Title: CHOp24 (CHOp24, isoform A), Drosophila melanogaster

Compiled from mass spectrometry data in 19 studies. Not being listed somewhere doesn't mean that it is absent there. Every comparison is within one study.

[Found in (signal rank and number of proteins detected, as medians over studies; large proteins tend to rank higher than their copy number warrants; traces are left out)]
- male accessory gland; rank 100 of 1500 (1 study)
- prepupa; rank 500 of 6900 (1 study)
- larva; rank 720 of 5100 (2 studies, 540 to 890)
- flight muscle; rank 590 of 2200 (1 study)
- midgut; rank 560 of 1900 (2 studies, 520 to 610)
- trachea; rank 350 of 700 (1 study)
- female reproductive tract; rank 670 of 1700 (1 study)
- whole body; rank 940 of 3100 (3 studies, 830 to 1100)
- testis; rank 1500 of 5700 (1 study)
- head; rank 1500 of 5300 (3 studies, 1200 to 1700)
- embryo; rank 1000 of 1600 (1 study)
- S2R+ cells; rank 1900 of 4200 (1 study)

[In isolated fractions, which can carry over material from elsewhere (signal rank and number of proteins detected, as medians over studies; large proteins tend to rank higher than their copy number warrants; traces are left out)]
- S2 cells, lipid droplets; rank 380 of 4100 (1 study)
- L2-4 cells, membranes; rank 370 of 3900 (1 study)
- L2-4 cells, soluble nuclear extract; rank 400 of 3800 (1 study)
- L2-4 cells, final pellet; rank 390 of 3300 (1 study)
- Kc167 cells, nucleus; rank 560 of 3600 (1 study)
- L2-4 cells, chromatin; rank 610 of 3400 (1 study)
- L2-4 cells, cytoplasm; rank 760 of 3300 (1 study)

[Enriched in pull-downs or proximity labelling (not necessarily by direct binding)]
- NeutrAvidin pull-downs of biotinylated proteins from fat body of Drosophila melanogaster larvae 6 h after wing imaginal disc ablation; Golgi Mgat2-TurboID vs cytosolic V5-TurboID labeling: 3.3-fold (n=3)
- NeutrAvidin pull-downs of biotinylated proteins from fat body of Drosophila melanogaster larvae 6 h after wing imaginal disc ablation; ER BirA*G3-ER vs cytosolic V5-TurboID labeling: 2.3-fold (n=3)

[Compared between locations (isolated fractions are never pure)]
- Drosophila melanogaster; jump muscle vs flight muscle: 1.6-fold higher (n=2)